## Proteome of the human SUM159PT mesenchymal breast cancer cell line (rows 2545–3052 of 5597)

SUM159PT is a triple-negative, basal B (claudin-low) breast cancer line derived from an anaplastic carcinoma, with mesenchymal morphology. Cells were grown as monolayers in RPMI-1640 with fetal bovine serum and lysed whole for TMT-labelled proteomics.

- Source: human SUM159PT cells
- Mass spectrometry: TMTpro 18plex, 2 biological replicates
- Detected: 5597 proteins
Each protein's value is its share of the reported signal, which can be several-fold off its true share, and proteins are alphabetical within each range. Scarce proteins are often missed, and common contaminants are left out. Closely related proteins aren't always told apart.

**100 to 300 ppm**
- ACYP1
- AKR1C3
- AP3S1
- ARHGAP1
- ARHGAP12
- ARMC1
- BCAM
- CAMSAP1
- CASP3
- CCNH
- CERT1
- CHMP3
- COX6C
- CTTNBP2NL
- CTU2
- DCP1A
- DDX56
- DHCR7
- DHFR
- DHRS1
- DLG1
- DNAJC2
- ECI1
- ELOA
- EPHA2
- ERCC2
- FKBP9
- GCC2
- HEBP2
- IKBIP
- INPP4B
- ITPR2
- KLHL22
- LMF2
- MAPK14
- MED20
- MEX3D
- MMTAG2
- MRPL12
- MRPL20
- MRPL45
- MRPL49
- MSH3
- N4BP1
- NDUFAF4
- NDUFS3
- NOL7
- NUP62
- NXF1
- OSGEPL1
- OSTF1
- PABPN1
- PCNT
- PDHX
- PEA15
- POLR1E
- POLR2E
- PPP2R5E
- PRPS2
- RAVER1
- RBPJ
- RMDN3
- RNGTT
- RPRD1A
- RPRD1B
- RTF2
- SEL1L
- SETDB1
- SIL1
- SLC25A19
- SLC7A11
- SMARCA2
- SPTLC2
- STK11IP
- SUGT1
- TANC2
- TM9SF2
- TMF1
- TOX4
- TPRG1L
- TRAPPC8
- TRIM24
- TRUB1
- TWF2
- TXLNG
- UBE2K
- UBP1
- UCHL3
- UEVLD
- UHRF1
- UNC119B
- UTP11
- VRK2
- WDR12
- ZCCHC8
- ZNF800
- ZNFX1
- ZPR1

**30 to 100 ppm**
- ABCB10
- ABCC4
- ACBD3
- ACP2
- ACSL5
- ACTL6A
- ACTR8
- ADI1
- AFTPH
- AHCYL1
- ANAPC2
- AP1S1
- APAF1
- APP
- ARF3
- ARFIP2
- ARHGAP10
- ARHGAP29
- ARHGEF12
- ARL1
- ARL5B
- ASAH1
- ASAP2
- ASCC2
- ATAD3A
- ATE1
- ATF7IP
- ATG3
- ATP2B4
- ATP5MF
- ATP5PF
- ATP6AP2
- ATXN2
- AUH
- B2M
- BAK1
- BAZ2A
- BBX
- BCAS2
- BCS1L
- BDH1
- BICD2
- BNIP1
- BRD1
- BRD7
- BRD9
- BRK1
- BROX
- BTF3L4
- BUB3
- CA12
- CADM1
- CAMSAP2
- CAP2
- CAPG
- CARS2
- CASP6
- CAVIN2
- CBX4
- CBX5
- CCDC134
- CCDC43
- CCDC50
- CCNB1
- CCS
- CD81
- CDC123
- CDC42BPA
- CDK12
- CDK13
- CDKAL1
- CDV3
- CEMIP2
- CETN2
- CHAF1B
- CHCHD6
- CHMP2B
- CLIP2
- CLPB
- CLPTM1L
- CMAS
- CNN3
- CNOT8
- COASY
- COQ9
- CREBBP
- CRELD1
- CSNK2B
- CSTB
- CWC27
- CYP20A1
- DCAF13
- DCTPP1
- DDX28
- DGKA
- DGLUCY
- DHRS7
- DHX33
- DIABLO
- DNAJC1
- DNAJC10
- DNAJC9
- DOCK9
- DPP7
- DTD1
- EDC3
- EFHD2
- EIF1
- EIF1AX
- EIF2B2
- EIF4E
- EIF4E2
- ELMOD2
- ELOB
- ELOC
- ENO2
- ENOSF1
- ETHE1
- EVPL
- EXD2
- EXOSC7
- EXOSC9
- FAM120B
- FAM241A
- FAS
- FBXO30
- FBXO4
- FIBP
- FIS1
- G3BP2
- GABARAPL2
- GADD45GIP1
- GAR1
- GCC1
- GET4
- GGCX
- GMFB
- GNPNAT1
- GOLGA5
- GORASP2
- GPATCH8
- GSK3B
- GTF3C5
- GTPBP1
- H2AC25
- HACD3
- HDHD2
- HEATR5A
- HECTD3
- HECTD4
- HELZ
- HELZ2
- HID1
- HPS6
- HTATIP2
- IFIH1
- IGF2BP3
- IMPA1
- INTS11
- INTS14
- ITPK1
- JAGN1
- JPT2
- KDSR
- KLC2
- KPNA1
- KRAS
- LAD1
- LAMB2
- LIG4
- LMO7
- LPCAT2
- LPIN1
- LSG1
- LYPLA2
- LZIC
- MAGEC2
- MAOA
- MAP2K4
- MAP7D1
- MAPKAPK2
- MAPRE3
- MBD3
- MED14
- MED16
- MICOS13
- MINDY3
- MIOS
- MIPEP
- MMAB
- MPC2
- MRI1
- MRM1
- MRPL17
- MRPL22
- MRPL46
- MRPL47
- MRPL48
- MRPS15
- MRPS33
- MRPS34
- MRPS6
- MRPS9
- MRTFB
- MTCH1
- MTCL2
- MTERF4
- MTG1
- MVB12A
- MYCBP
- NACC1
- NAGK
- NBEA
- NCBP2
- NCOA7
- NCOR1
- NDUFA13
- NECAP1
- NECAP2
- NELFB
- NELFE
- NENF
- NFU1
- NGLY1
- NIP7
- NOM1
- NPC1
- NRDE2
- NSA2
- NSUN5
- NUBP1
- NUDCD3
- NUP35
- NUP85
- NXN
- OCIAD1
- OGFOD1
- OXA1L
- PAFAH1B2
- PAGE5
- PAPSS2
- PDCL3
- PDPR
- PEX11B
- PGM2L1
- PHF14
- PHKA1
- PICK1
- PIEZO1
- PIGG
- PIN1
- PIP4K2C
- PIP5K1A
- PITPNA
- PKN1
- PKP3
- PLA2G15
- PLEKHF2
- PNPO
- POGLUT1
- POLB
- POLR1C
- POLR1G
- POLR2G
- PPIL1
- PPL
- PPM1F
- PPP1CB
- PPP1R14B
- PPP1R8
- PPP6R1
- PREPL
- PRPF38A
- PRPS1
- PRPSAP2
- PRRC2B
- PSAP
- PTBP3
- PTGR2
- PTPRU
- QSOX2
- RAB4A
- RABL6
- RAC2
- RAD23A
- RBBP5
- RBFOX2
- RBM12B
- RBM26
- RBPMS
- RELA
- REXO4
- RHOG
- RHPN2
- RICTOR
- RINT1
- RIPK1
- RPS6KA3
- RRP7A
- RSRC1
- RTL8C
- RUFY1
- SAAL1
- SAMD4A
- SAR1A
- SCAF11
- SCO2
- SEC11A
- SEH1L
- SEPTIN11
- SFSWAP
- SGTA
- SIRT2
- SIX2
- SLC12A9
- SLC27A4
- SLC44A2
- SMAP
- SMARCD2
- SMG5
- SMNDC1
- SNRNP40
- SNX12
- SNX15
- SNX4
- SNX8
- SORBS2
- SOS1
- SQSTM1
- SRBD1
- SRFBP1
- SRSF5
- SRSF6
- STAM2
- STAMBP
- STAMBPL1
- STARD10
- STEEP1
- STX5
- STX7
- SUGP1
- TACC2
- TAF10
- TAF15
- TARBP1
- TARS2
- TBC1D23
- TCIRG1
- TDP1
- TECR
- TEFM
- TGOLN2
- THEM6
- THNSL1
- TIAL1
- TIMM13
- TIMM8B
- TIPRL
- TLN2
- TM9SF4
- TMED9
- TMX2
- TMX4
- TOM1L2
- TOR1B
- TRAF2
- TRAM1
- TRAPPC13
- TRAPPC3
- TRAPPC5
- TRIP6
- TSFM
- TUSC3
- TWF1
- UBA52
- UBQLN2
- UBXN1
- UNC13D
- URGCP
- USP36
- USP4
- USP53
- VAPB
- VPS33A
- VPS39
- VPS52
- VPS8
- VTI1B
- WASF2
- WBP11
- WDFY1
- WDFY3
- WDR24
- WDR45B
- WDR74
- WDR81
- WDR82
- WIPI2
- WIZ
- XPNPEP3
- XPO6
- YTHDC1
- ZC3H7A
- ZC3H7B
- ZMYM3
- ZNF106
- ZNF207
- ZNF280C
- ZNF598
- ZNHIT6